## THOC6 (THO complex 6) in Sus scrofa

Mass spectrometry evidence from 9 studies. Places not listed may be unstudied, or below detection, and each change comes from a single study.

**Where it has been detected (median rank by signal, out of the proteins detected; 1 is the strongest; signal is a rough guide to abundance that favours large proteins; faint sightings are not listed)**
- distal colon | rank 1500 of 3200 (1 study)
- peripheral blood mononuclear cells | rank 1600 of 2800 (1 study)
- granulosa cells | rank 2000 of 3700 (2 studies, 1900 to 2100)
- endometrium | rank 2500 of 5100 (1 study)
- cecum | rank 2100 of 3500 (1 study)
- pancreatic ductal organoids | rank 3400 of 8300 (1 study)
- jejunum | rank 2200 of 3500 (1 study)
- pancreas | rank 3300 of 6500 (2 studies, 2700 to 3900)
- liver | rank 3700 of 5600 (1 study)